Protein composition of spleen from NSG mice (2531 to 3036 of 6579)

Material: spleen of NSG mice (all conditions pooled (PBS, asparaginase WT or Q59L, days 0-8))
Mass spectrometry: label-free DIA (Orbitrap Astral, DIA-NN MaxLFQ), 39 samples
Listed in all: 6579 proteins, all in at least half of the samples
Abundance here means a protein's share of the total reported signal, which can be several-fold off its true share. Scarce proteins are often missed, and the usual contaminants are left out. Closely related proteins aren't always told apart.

2531. Commd5 [Q8R395]: 58 ppm, seen in 38 of 39
2532. Uqcrb [Q9D855]: 58 ppm
2533. Tnfaip2 [Q61333]: 58 ppm, seen in 38 of 39
2534. Hyi [Q8R1F5]: 58 ppm
2535. Mink1 [Q9JM52]: 58 ppm
2536. Cirbp [P60824]: 58 ppm
2537. Efl1 [Q8C0D5]: 58 ppm
2538. Ppa2 [Q91VM9]: 58 ppm
2539. Tacc1 [Q6Y685]: 58 ppm
2540. Ikbkb [O88351]: 58 ppm
2541. Abca9 [Q8K449]: 58 ppm
2542. Pus7 [Q91VU7]: 58 ppm
2543. Erbin [Q80TH2]: 58 ppm
2544. Agfg2 [Q80WC7]: 58 ppm
2545. Slc1a5 [P51912]: 58 ppm, seen in 38 of 39
2546. Stk38 [Q91VJ4]: 58 ppm
2547. Ovca2 [Q9D7E3]: 58 ppm
2548. Prrc2a [Q7TSC1]: 58 ppm
2549. Mpeg1 [A1L314]: 58 ppm
2550. Nid1 [P10493]: 58 ppm
2551. Dock10 [Q8BZN6]: 58 ppm
2552. Sirt2 [Q8VDQ8]: 58 ppm
2553. Ccdc124 [Q9D8X2]: 58 ppm, seen in 37 of 39
2554. Usp24 [B1AY13]: 58 ppm
2555. Frmd8 [Q3UFK8]: 58 ppm, seen in 38 of 39
2556. Mfn1 [Q811U4]: 58 ppm, seen in 38 of 39
2557. Usp47 [Q8BY87]: 58 ppm
2558. Nrbp1 [Q99J45]: 58 ppm
2559. Aacs [Q9D2R0]: 58 ppm
2560. Lars2 [Q8VDC0]: 58 ppm
2561. Gng12 [Q9DAS9]: 58 ppm
2562. Prkab1 [Q9R078]: 58 ppm
2563. Gripap1 [Q8VD04]: 58 ppm
2564. Ralgapb [Q8BQZ4]: 58 ppm
2565. Cox7a2l [Q61387]: 58 ppm
2566. Get4 [Q9D1H7]: 58 ppm
2567. Kalrn [A2CG49]: 58 ppm
2568. Sbno1 [Q689Z5]: 58 ppm
2569. Ppp1r9b [Q6R891]: 58 ppm
2570. Cnot9 [Q9JKY0]: 58 ppm
2571. Fbxo22 [Q78JE5]: 58 ppm, seen in 35 of 39
2572. Plvap [Q91VC4]: 58 ppm
2573. Slc44a2 [Q8BY89]: 58 ppm
2574. Triobp [Q99KW3]: 58 ppm
2575. Alg1 [Q921Q3]: 58 ppm, seen in 36 of 39
2576. Birc6 [O88738]: 58 ppm
2577. Elp1 [Q7TT37]: 58 ppm
2578. Trappc8 [A0A286YCX6]: 58 ppm
2579. Myo7a [P97479]: 58 ppm, seen in 33 of 39
2580. Engase [Q8BX80]: 58 ppm
2581. Stat6 [P52633]: 57 ppm
2582. Pold1 [P52431]: 57 ppm
2583. Aldh1l1 [Q8R0Y6]: 57 ppm
2584. Smarca2 [Q6DIC0]: 57 ppm
2585. Akap8 [Q9DBR0]: 57 ppm
2586. Rab3gap2 [Q8BMG7]: 57 ppm
2587. Cryzl1 [Q921W4]: 57 ppm
2588. Mrpl15 [Q9CPR5]: 57 ppm
2589. Clic5 [Q8BXK9]: 57 ppm
2590. Elp3 [Q9CZX0]: 57 ppm
2591. Tln2 [Q71LX4]: 57 ppm
2592. Arhgap4 [B1AUY3]: 57 ppm
2593. Tra2a [Q6PFR5]: 57 ppm
2594. Enpep [P16406]: 57 ppm, seen in 38 of 39
2595. Hexim1 [Q8R409]: 57 ppm
2596. Ncapg2 [Q6DFV1]: 57 ppm
2597. Gm2a [Q60648]: 57 ppm
2598. Cybc1 [Q3TYS2]: 57 ppm
2599. Abcc3 [B2RX12]: 57 ppm
2600. Pdcd6 [P12815]: 57 ppm
2601. Yme1l1 [O88967]: 57 ppm
2602. Drap1 [Q9D6N5]: 57 ppm
2603. Bcl7c [O08664]: 57 ppm
2604. Trim35 [Q8C006]: 57 ppm, seen in 24 of 39
2605. Ttc9b [Q9D6E4]: 57 ppm, seen in 34 of 39
2606. Dhrs7b [Q99J47]: 57 ppm
2607. Rasgrp2 [Q9QUG9]: 57 ppm
2608. Ubxn1 [Q922Y1]: 57 ppm, seen in 37 of 39
2609. Gne [Q91WG8]: 57 ppm
2610. Mrpl22 [Q8BU88]: 57 ppm
2611. Pes1 [Q9EQ61]: 57 ppm
2612. Agl [F8VPN4]: 57 ppm
2613. Mon2 [Q80TL7]: 57 ppm
2614. Ncapd3 [Q6ZQK0]: 57 ppm
2615. Shmt1 [P50431]: 57 ppm
2616. Pdxk [Q8K183]: 57 ppm
2617. Dhrs4 [Q99LB2]: 56 ppm
2618. Tango2 [P54797]: 56 ppm, seen in 38 of 39
2619. Ndufa5 [Q9CPP6]: 56 ppm
2620. Dennd1a [Q8K382]: 56 ppm
2621. Ephx2 [P34914]: 56 ppm
2622. Dop1b [Q3UHQ6]: 56 ppm
2623. Dpy19l1 [A6X919]: 56 ppm, seen in 37 of 39
2624. Trappc11 [B2RXC1]: 56 ppm
2625. Pnpt1 [Q8K1R3]: 56 ppm
2626. Mtnd4 [P03911]: 56 ppm
2627. Brox [Q8K2Q7]: 56 ppm, seen in 38 of 39
2628. Plekhf2 [Q91WB4]: 56 ppm
2629. Dhdh [Q9DBB8]: 56 ppm
2630. B4galnt1 [Q09200]: 56 ppm
2631. Far1 [Q922J9]: 56 ppm
2632. Nemf [Q8CCP0]: 56 ppm
2633. Zmpste24 [Q80W54]: 56 ppm
2634. Armc6 [Q8BNU0]: 56 ppm, seen in 36 of 39
2635. Acap2 [Q6ZQK5]: 56 ppm
2636. Dtd1 [Q9DD18]: 56 ppm
2637. Bin1 [O08539]: 56 ppm
2638. Snx18 [Q91ZR2]: 56 ppm
2639. Tgtp2/Tgtp1 [Q3T9E4]: 56 ppm
2640. Snca [O55042]: 56 ppm
2641. Rgs18 [Q99PG4]: 56 ppm, seen in 38 of 39
2642. Ssrp1 [Q08943]: 56 ppm
2643. Letm1 [Q9Z2I0]: 56 ppm
2644. Ap1g2 [O88512]: 56 ppm, seen in 37 of 39
2645. Rbm22 [Q8BHS3]: 56 ppm
2646. Erc1 [Q99MI1]: 56 ppm
2647. Bola1 [Q9D8S9]: 56 ppm, seen in 38 of 39
2648. Cops5 [O35864]: 56 ppm
2649. As3mt [Q91WU5]: 56 ppm
2650. Ampd3 [O08739]: 56 ppm
2651. Mtor [Q9JLN9]: 56 ppm
2652. Rprd1b [Q9CSU0]: 55 ppm
2653. Slc66a3 [Q8C6U2]: 55 ppm
2654. Sec63 [Q8VHE0]: 55 ppm, seen in 38 of 39
2655. Mapk9 [Q9WTU6]: 55 ppm
2656. Arih1 [Q9Z1K5]: 55 ppm
2657. Ptk2 [P34152]: 55 ppm
2658. Apob [E9Q414]: 55 ppm
2659. Ntmt1 [Q8R2U4]: 55 ppm, seen in 31 of 39
2660. Gla [P51569]: 55 ppm
2661. Sh3bp1 [P55194]: 55 ppm
2662. Cdc73 [Q8JZM7]: 55 ppm
2663. Taco1 [Q8K0Z7]: 55 ppm, seen in 37 of 39
2664. Rfc2 [Q9WUK4]: 55 ppm
2665. Pik3cb [Q8BTI9]: 55 ppm
2666. Cr1l [Q64735]: 55 ppm
2667. Specc1 [Q5SXY1]: 55 ppm
2668. Sipa1 [P46062]: 55 ppm
2669. Pin4 [Q9CWW6]: 55 ppm, seen in 37 of 39
2670. Myo9b [Q9QY06]: 55 ppm
2671. Ogn [Q62000]: 55 ppm, seen in 36 of 39
2672. Terf2 [O35144]: 55 ppm, seen in 38 of 39
2673. Impa2 [Q91UZ5]: 55 ppm
2674. Kntc1 [Q8C3Y4]: 55 ppm, seen in 38 of 39
2675. Dnajc7 [Q9QYI3]: 54 ppm
2676. Ehbp1l1 [Q99MS7]: 54 ppm
2677. Wdr82 [Q8BFQ4]: 54 ppm
2678. Plod3 [Q9R0E1]: 54 ppm
2679. Numb [Q9QZS3]: 54 ppm
2680. Nup107 [Q8BH74]: 54 ppm
2681. Npepl1 [Q6NSR8]: 54 ppm
2682. Tars2 [Q3UQ84]: 54 ppm
2683. Cadm3 [Q99N28]: 54 ppm, seen in 26 of 39
2684. Taok3 [Q8BYC6]: 54 ppm
2685. Pdcd4 [Q61823]: 54 ppm
2686. Rfc4 [Q99J62]: 54 ppm
2687. Itga2 [Q62469]: 54 ppm
2688. Ndrg1 [Q62433]: 54 ppm
2689. Arg2 [O08691]: 54 ppm, seen in 34 of 39
2690. Eml1 [Q05BC3]: 54 ppm
2691. Ube2h [P62257]: 54 ppm, seen in 38 of 39
2692. Ints3 [Q7TPD0]: 54 ppm
2693. Dcakd [Q8BHC4]: 54 ppm
2694. Ctnnb1 [Q02248]: 54 ppm
2695. Prex1 [Q69ZK0]: 54 ppm
2696. Galc [P54818]: 54 ppm
2697. Mpdu1 [Q9R0Q9]: 54 ppm
2698. Ubqln1 [Q8R317]: 54 ppm, seen in 38 of 39
2699. Sdk2 [Q6V4S5]: 54 ppm
2700. Cdh11 [P55288]: 54 ppm
2701. Fmnl2 [A2APV2]: 54 ppm
2702. Auh [Q9JLZ3]: 54 ppm
2703. Plpp3 [Q99JY8]: 54 ppm
2704. Xrn1 [P97789]: 54 ppm
2705. Galm [Q8K157]: 54 ppm
2706. Prkacb [P68181]: 54 ppm
2707. Ubac1 [Q8VDI7]: 54 ppm
2708. Rps6kb2 [Q9Z1M4]: 54 ppm, seen in 35 of 39
2709. Cdc23 [Q8BGZ4]: 54 ppm
2710. Rbpms [Q9WVB0]: 54 ppm
2711. Fam171b [Q14CH0]: 54 ppm, seen in 29 of 39
2712. Smarcb1 [Q9Z0H3]: 54 ppm
2713. Kif16b [B1AVY7]: 54 ppm
2714. Inhca [Q9DBD0]: 54 ppm, seen in 35 of 39
2715. Cdc42bpb [Q7TT50]: 54 ppm
2716. Mdn1 [J3QMC5]: 54 ppm
2717. Dock9 [Q8BIK4]: 54 ppm
2718. Zc3h15 [Q3TIV5]: 54 ppm
2719. Rel [P15307]: 54 ppm
2720. Rbm26 [Q6NZN0]: 54 ppm
2721. Bacc1 [Q9DCT6]: 54 ppm
2722. Kctd12b [Q8C7J6]: 54 ppm
2723. Bnip3l [Q9Z2F7]: 53 ppm, seen in 38 of 39
2724. Mcmbp [Q8R3C0]: 53 ppm
2725. Nqo2 [Q9JI75]: 53 ppm
2726. Gbp3 [Q61107]: 53 ppm
2727. Ddhd2 [Q80Y98]: 53 ppm
2728. Pik3ap1 [Q9EQ32]: 53 ppm
2729. Lgalsl [Q8VED9]: 53 ppm
2730. Htatip2 [Q9Z2G9]: 53 ppm
2731. Csf1r [P09581]: 53 ppm
2732. H2-Eb1 [P04230]: 53 ppm, seen in 36 of 39
2733. Nol9 [Q3TZX8]: 53 ppm, seen in 38 of 39
2734. Clpx [Q9JHS4]: 53 ppm
2735. Mndal [D0QMC3]: 53 ppm
2736. Ipo4 [Q8VI75]: 53 ppm
2737. C1qa [P98086]: 53 ppm, seen in 35 of 39
2738. Dbn1 [Q9QXS6]: 53 ppm
2739. Osbpl9 [A2A8Z1]: 53 ppm
2740. Ubap2l [Q80X50]: 53 ppm
2741. Kank3 [Q9Z1P7]: 53 ppm
2742. Eps8 [Q08509]: 53 ppm
2743. Map2k6 [P70236]: 53 ppm
2744. Vps33b [P59016]: 53 ppm
2745. Ascc3 [E9PZJ8]: 53 ppm
2746. Trappc4 [Q9ES56]: 53 ppm, seen in 37 of 39
2747. Mrps22 [Q9CXW2]: 53 ppm
2748. Ppfibp1 [Q8C8U0]: 53 ppm
2749. Gfm1 [Q8K0D5]: 53 ppm
2750. Trappc5 [Q9CQA1]: 53 ppm, seen in 38 of 39
2751. Pus1 [Q9WU56]: 53 ppm
2752. Prkar2b [P31324]: 53 ppm
2753. Rpe [Q8VEE0]: 53 ppm
2754. Bag3 [Q9JLV1]: 53 ppm
2755. Emc8 [O70378]: 53 ppm
2756. Fcho2 [Q3UQN2]: 53 ppm, seen in 38 of 39
2757. Sptlc2 [P97363]: 53 ppm, seen in 38 of 39
2758. Gpkow [Q56A08]: 53 ppm
2759. Inpp5b [Q8K337]: 52 ppm
2760. Mtch1 [Q791T5]: 52 ppm
2761. Smad2 [Q62432]: 52 ppm
2762. Trip12 [G5E870]: 52 ppm
2763. Pcyt2 [Q922E4]: 52 ppm
2764. Spag9 [Q58A65]: 52 ppm
2765. Dok2 [O70469]: 52 ppm
2766. Gabarapl2 [P60521]: 52 ppm
2767. Krt8 [P11679]: 52 ppm, seen in 36 of 39
2768. Rbm10 [Q99KG3]: 52 ppm
2769. C1qc [Q02105]: 52 ppm
2770. Gbp5 [Q8CFB4]: 52 ppm
2771. Eif2b4 [Q61749]: 52 ppm, seen in 38 of 39
2772. Oard1 [Q8R5F3]: 52 ppm
2773. Tmco1 [Q921L3]: 52 ppm
2774. Ctr9 [Q62018]: 52 ppm, seen in 38 of 39
2775. Pspc1 [Q8R326]: 52 ppm
2776. Arfgap1 [Q9EPJ9]: 52 ppm, seen in 38 of 39
2777. Ptgr1 [Q91YR9]: 52 ppm
2778. Mtpn [P62774]: 52 ppm
2779. Dock7 [Q8R1A4]: 52 ppm
2780. Gipc1 [Q9Z0G0]: 52 ppm
2781. Syne1 [Q6ZWR6]: 52 ppm
2782. P2rx7 [Q9Z1M0]: 52 ppm
2783. Rab13 [Q9DD03]: 52 ppm
2784. Cadm4 [Q8R464]: 52 ppm, seen in 38 of 39
2785. Mlycd [Q99J39]: 52 ppm, seen in 38 of 39
2786. Eefsec [Q9JHW4]: 52 ppm
2787. Tcirg1 [Q9JHF5]: 52 ppm
2788. Wdhd1 [P59328]: 52 ppm, seen in 38 of 39
2789. Mecr [Q9DCS3]: 51 ppm
2790. Slc30a7 [Q9JKN1]: 51 ppm
2791. Acsl4 [Q9QUJ7]: 51 ppm
2792. Ces2e [Q8BK48]: 51 ppm, seen in 38 of 39
2793. Stfa2 [P35174]: 51 ppm, seen in 34 of 39
2794. Sntb1 [Q99L88]: 51 ppm
2795. Tbc1d10b [Q8BHL3]: 51 ppm, seen in 38 of 39
2796. Plcd1 [Q8R3B1]: 51 ppm
2797. Plxnc1 [Q9QZC2]: 51 ppm, seen in 27 of 39
2798. Smtn [Q921U8]: 51 ppm
2799. Cfdp1 [O88271]: 51 ppm
2800. Sympk [Q80X82]: 51 ppm
2801. Fhod3 [Q76LL6]: 51 ppm, seen in 21 of 39
2802. Acaca [Q5SWU9]: 51 ppm
2803. Agk [Q9ESW4]: 51 ppm
2804. Syngr3 [Q8R191]: 51 ppm, seen in 35 of 39
2805. Rnaseh2a [Q9CWY8]: 51 ppm
2806. Nqo1 [Q64669]: 51 ppm
2807. Thbd [P15306]: 51 ppm
2808. Heatr3 [Q8BQM4]: 51 ppm
2809. Cpsf2 [O35218]: 51 ppm
2810. Rras2 [P62071]: 51 ppm
2811. Neu1 [O35657]: 51 ppm
2812. Gys1 [Q9Z1E4]: 51 ppm
2813. Sgpp1 [Q9JI99]: 51 ppm
2814. Trmt2a [Q8BNV1]: 51 ppm
2815. Fgf1 [P61148]: 51 ppm, seen in 32 of 39
2816. Hspa2 [P17156]: 51 ppm
2817. Rb1 [P13405]: 51 ppm, seen in 37 of 39
2818. Stxbp1 [O08599]: 51 ppm
2819. Unc45a [Q99KD5]: 51 ppm
2820. Ppp1r8 [Q8R3G1]: 51 ppm
2821. Nup210 [Q9QY81]: 51 ppm
2822. Rad50 [P70388]: 51 ppm
2823. Raph1 [F2Z3U3]: 51 ppm
2824. Cavin3 [Q91VJ2]: 51 ppm, seen in 35 of 39
2825. Cwf19l1 [Q8CI33]: 51 ppm
2826. Sh3gl3 [Q62421]: 51 ppm, seen in 33 of 39
2827. Cmas [Q99KK2]: 51 ppm
2828. Mat2b [Q99LB6]: 51 ppm
2829. Cdc45 [Q9Z1X9]: 51 ppm, seen in 31 of 39
2830. Reep5 [Q60870]: 51 ppm
2831. Txlna [Q6PAM1]: 51 ppm
2832. Vps18 [Q8R307]: 51 ppm
2833. Hook3 [Q8BUK6]: 50 ppm
2834. Tm7sf3 [Q9CRG1]: 50 ppm
2835. Srsf9 [Q9D0B0]: 50 ppm, seen in 35 of 39
2836. Shank3 [Q4ACU6]: 50 ppm
2837. Cyb5b [Q9CQX2]: 50 ppm
2838. Gemin5 [Q8BX17]: 50 ppm
2839. Pex19 [Q8VCI5]: 50 ppm
2840. Chd9 [Q8BYH8]: 50 ppm, seen in 30 of 39
2841. Itgal [P24063]: 50 ppm, seen in 38 of 39
2842. Arhgap35 [Q91YM2]: 50 ppm
2843. Mertk [Q60805]: 50 ppm
2844. Bcl2l13 [P59017]: 50 ppm
2845. Trappc13 [Q3TIR1]: 50 ppm, seen in 37 of 39
2846. Plscr3 [Q9JIZ9]: 50 ppm, seen in 37 of 39
2847. Pola2 [P33611]: 50 ppm
2848. Arrb2 [Q91YI4]: 50 ppm
2849. Bcap29 [Q61334]: 50 ppm
2850. Hgs [Q99LI8]: 50 ppm
2851. Ptrhd1 [D3Z4S3]: 50 ppm
2852. Rnf114 [Q9ET26]: 50 ppm, seen in 38 of 39
2853. Zzef1 [Q5SSH7]: 50 ppm
2854. Dhx58 [Q99J87]: 50 ppm
2855. Vps11 [Q91W86]: 50 ppm
2856. Tom1 [O88746]: 50 ppm
2857. Smyd5 [Q3TYX3]: 50 ppm, seen in 34 of 39
2858. Dclk1 [Q9JLM8]: 50 ppm
2859. Acbd3 [Q8BMP6]: 50 ppm
2860. Pcnt [P48725]: 50 ppm
2861. Pdxdc1 [Q99K01]: 50 ppm
2862. Hectd4 [E9Q2E4]: 50 ppm
2863. Vps16 [Q920Q4]: 50 ppm
2864. Carnmt1 [Q80UY1]: 50 ppm
2865. Psmg4 [P0C7N9]: 50 ppm, seen in 35 of 39
2866. Gvin1 [Q80SU7]: 50 ppm
2867. Tjp1 [P39447]: 50 ppm
2868. Herc1 [E9PZP8]: 50 ppm
2869. Ppp4r3a [Q6P2K6]: 50 ppm
2870. Myh14 [Q6URW6]: 50 ppm, seen in 35 of 39
2871. Brd4 [Q9ESU6]: 50 ppm
2872. Mgst3 [Q9CPU4]: 50 ppm, seen in 33 of 39
2873. Mknk1 [O08605]: 50 ppm
2874. Pik3cg [Q9JHG7]: 50 ppm, seen in 36 of 39
2875. Hmgn5 [Q9JL35]: 50 ppm
2876. Btaf1 [E9QAE3]: 50 ppm
2877. Itga8 [A2ARA8]: 50 ppm
2878. Atp1b1 [P14094]: 50 ppm
2879. Cbr4 [Q91VT4]: 50 ppm
2880. Hbq1b [Q3U0A6]: 50 ppm
2881. Sec16a [E9QAT4]: 50 ppm
2882. Lrrc8c [Q8R502]: 50 ppm
2883. Rngtt [O55236]: 49 ppm
2884. Dennd6a [Q8BH65]: 49 ppm
2885. Elp2 [Q91WG4]: 49 ppm
2886. Dtna [Q9D2N4]: 49 ppm, seen in 38 of 39
2887. Slfn5 [Q8CBA2]: 49 ppm
2888. Ech1 [O35459]: 49 ppm
2889. Ppp1r18 [Q8BQ30]: 49 ppm
2890. Cstf1 [Q99LC2]: 49 ppm
2891. Mrpl9 [Q99N94]: 49 ppm, seen in 37 of 39
2892. Ube2l6 [Q9QZU9]: 49 ppm, seen in 31 of 39
2893. Baz1b [Q9Z277]: 49 ppm
2894. Fads2 [Q9Z0R9]: 49 ppm
2895. Emc7 [Q9EP72]: 49 ppm
2896. Suclg2 [Q9Z2I8]: 49 ppm
2897. Ints11 [Q9CWS4]: 49 ppm
2898. Nudt16l1 [Q8VHN8]: 49 ppm
2899. Wdr48 [Q8BH57]: 49 ppm
2900. Ppp2r1b [Q7TNP2]: 49 ppm
2901. Acy1 [Q99JW2]: 49 ppm, seen in 37 of 39
2902. Dars2 [Q8BIP0]: 49 ppm
2903. Pank4 [Q80YV4]: 49 ppm
2904. Fxr2 [Q9WVR4]: 49 ppm, seen in 35 of 39
2905. Arf2 [Q8BSL7]: 49 ppm
2906. Sec24d [Q6NXL1]: 49 ppm
2907. Armt1 [A6H630]: 49 ppm
2908. Nadk2 [Q8C5H8]: 49 ppm
2909. Pik3r4 [Q8VD65]: 49 ppm
2910. Atp6v1f [Q9D1K2]: 49 ppm, seen in 38 of 39
2911. Gba1 [P17439]: 49 ppm
2912. Cttnbp2nl [Q99LJ0]: 49 ppm
2913. Tbc1d15 [Q9CXF4]: 49 ppm
2914. Sgcd [P82347]: 49 ppm
2915. Ppl [Q9R269]: 49 ppm, seen in 35 of 39
2916. Shc1 [P98083]: 49 ppm, seen in 35 of 39
2917. Uba3 [Q8C878]: 49 ppm, seen in 38 of 39
2918. Stx5 [Q8K1E0]: 49 ppm
2919. Rcn1 [Q05186]: 48 ppm
2920. Ap4m1 [Q9JKC7]: 48 ppm
2921. Ppp1r21 [Q3TDD9]: 48 ppm
2922. Mrps24 [Q9CQV5]: 48 ppm, seen in 35 of 39
2923. Gosr1 [O88630]: 48 ppm, seen in 37 of 39
2924. Pbxip1 [Q3TVI8]: 48 ppm
2925. Adap2 [Q8R2V5]: 48 ppm, seen in 38 of 39
2926. Gtf3c4 [Q8BMQ2]: 48 ppm
2927. Gopc [Q8BH60]: 48 ppm
2928. Ppwd1 [Q8CEC6]: 48 ppm
2929. Fuca1 [Q99LJ1]: 48 ppm
2930. Gsk3a [Q2NL51]: 48 ppm
2931. Actbl2 [Q8BFZ3]: 48 ppm, seen in 34 of 39
2932. Ppp5c [Q60676]: 48 ppm
2933. Hacd3 [Q8K2C9]: 48 ppm
2934. Map2k3 [O09110]: 48 ppm
2935. Nudt4 [Q8R2U6]: 48 ppm, seen in 38 of 39
2936. Ptk2b [Q9QVP9]: 48 ppm
2937. Maea [Q4VC33]: 48 ppm
2938. Ecsit [Q9QZH6]: 48 ppm, seen in 37 of 39
2939. Ptges [Q9JM51]: 48 ppm
2940. Stab1 [Q8R4Y4]: 48 ppm
2941. Dennd4b [Q3U1Y4]: 48 ppm
2942. Lmbrd2 [Q8C561]: 48 ppm, seen in 36 of 39
2943. Cog7 [Q3UM29]: 48 ppm
2944. Setd3 [Q91WC0]: 48 ppm
2945. Ddc [O88533]: 48 ppm
2946. Pef1 [Q8BFY6]: 48 ppm
2947. Cyb5r1 [Q9DB73]: 48 ppm
2948. Eef2k [O08796]: 48 ppm
2949. Stau1 [Q9Z108]: 48 ppm, seen in 36 of 39
2950. Cstdc4 [B2RV77]: 48 ppm, seen in 37 of 39
2951. Lclat1 [Q3UN02]: 48 ppm, seen in 38 of 39
2952. Vps45 [P97390]: 48 ppm
2953. Srrm1 [Q52KI8]: 48 ppm
2954. Gbf1 [Q6DFZ1]: 48 ppm
2955. Rnf123 [Q5XPI3]: 48 ppm
2956. Dock4 [P59764]: 48 ppm
2957. Tmod3 [Q9JHJ0]: 48 ppm
2958. Pdgfrb [P05622]: 48 ppm
2959. Rabggta [Q9JHK4]: 48 ppm, seen in 38 of 39
2960. Wdr81 [Q5ND34]: 48 ppm
2961. Spart [Q8R1X6]: 48 ppm, seen in 35 of 39
2962. Dpp8 [Q80YA7]: 48 ppm
2963. Dcun1d5 [Q9CXV9]: 47 ppm, seen in 30 of 39
2964. Vps13a [Q5H8C4]: 47 ppm
2965. Tcaf2 [Q921K8]: 47 ppm
2966. Stard5 [Q9EPQ7]: 47 ppm, seen in 37 of 39
2967. Rab29 [Q91YQ1]: 47 ppm, seen in 36 of 39
2968. Nae1 [Q8VBW6]: 47 ppm
2969. Bckdhb [Q6P3A8]: 47 ppm, seen in 38 of 39
2970. Olfm4 [Q3UZZ4]: 47 ppm
2971. Wdr45b [Q9CR39]: 47 ppm
2972. Ndufs5 [Q99LY9]: 47 ppm
2973. Brk1 [Q91VR8]: 47 ppm
2974. Htatsf1 [Q8BGC0]: 47 ppm
2975. Myo10 [F8VQB6]: 47 ppm
2976. Lmod1 [Q8BVA4]: 47 ppm
2977. Acsl3 [Q9CZW4]: 47 ppm
2978. Gmpr2 [Q99L27]: 47 ppm
2979. Scrib [Q80U72]: 47 ppm
2980. Bub1b [Q9Z1S0]: 47 ppm, seen in 36 of 39
2981. Phyhd1 [Q9DB26]: 47 ppm
2982. Vps51 [Q3UVL4]: 47 ppm
2983. Apoo [Q9DCZ4]: 47 ppm, seen in 38 of 39
2984. Casp7 [P97864]: 47 ppm
2985. Stat2 [Q9WVL2]: 47 ppm
2986. Pald1 [P70261]: 47 ppm
2987. Rab22a [P35285]: 47 ppm
2988. Lama4 [P97927]: 47 ppm, seen in 38 of 39
2989. Ap1s2 [Q9DB50]: 47 ppm, seen in 37 of 39
2990. Ptgfrn [Q9WV91]: 47 ppm, seen in 38 of 39
2991. Thoc5 [Q8BKT7]: 47 ppm
2992. Ctsh [P49935]: 47 ppm
2993. Pdia5 [Q921X9]: 47 ppm
2994. Lrrc57 [Q9D1G5]: 47 ppm
2995. Prpf38b [Q80SY5]: 47 ppm
2996. Wdr77 [Q99J09]: 47 ppm, seen in 35 of 39
2997. Inpp1 [P49442]: 47 ppm
2998. Thoc6 [Q5U4D9]: 47 ppm
2999. Rusf1 [Q91W34]: 47 ppm, seen in 37 of 39
3000. Dag1 [Q62165]: 47 ppm
3001. Lman2l [P59481]: 47 ppm, seen in 38 of 39
3002. Ctbs [Q8R242]: 47 ppm
3003. Srpra [Q9DBG7]: 47 ppm
3004. Papola [Q61183]: 47 ppm
3005. Cyp20a1 [Q8BKE6]: 47 ppm
3006. Lyz2 [P08905]: 47 ppm, seen in 32 of 39
3007. Oxr1 [Q4KMM3]: 47 ppm
3008. Rmdn3 [Q3UJU9]: 46 ppm
3009. Slc35b2 [Q91ZN5]: 46 ppm
3010. Slc8a1 [P70414]: 46 ppm, seen in 32 of 39
3011. Akt2 [Q60823]: 46 ppm
3012. Cryzl2 [Q3UNZ8]: 46 ppm
3013. Mrps28 [Q9CY16]: 46 ppm
3014. Apaf1 [O88879]: 46 ppm
3015. Sphk1 [Q8CI15]: 46 ppm
3016. Seh1l [Q8R2U0]: 46 ppm, seen in 38 of 39
3017. Farp1 [F8VPU2]: 46 ppm, seen in 37 of 39
3018. Golga2 [Q921M4]: 46 ppm
3019. Abitram [Q80ZQ9]: 46 ppm, seen in 32 of 39
3020. Mlkl [Q9D2Y4]: 46 ppm
3021. Tmem160 [Q9D938]: 46 ppm
3022. Keap1 [Q9Z2X8]: 46 ppm
3023. Acadsb [Q9DBL1]: 46 ppm
3024. Znfx1 [Q8R151]: 46 ppm
3025. Supt6h [Q62383]: 46 ppm
3026. Nup160 [Q9Z0W3]: 46 ppm
3027. Camk2g [Q923T9]: 46 ppm
3028. Ddx27 [Q921N6]: 46 ppm
3029. Sart1 [Q9Z315]: 46 ppm
3030. Kif11 [Q6P9P6]: 46 ppm, seen in 38 of 39
3031. Pdk3 [Q922H2]: 46 ppm
3032. Cav2 [Q9WVC3]: 46 ppm
3033. Golga7 [Q91W53]: 46 ppm
3034. Dusp3 [Q9D7X3]: 46 ppm
3035. Wdfy1 [E9Q4P1]: 46 ppm
3036. Tbc1d17 [Q8BYH7]: 46 ppm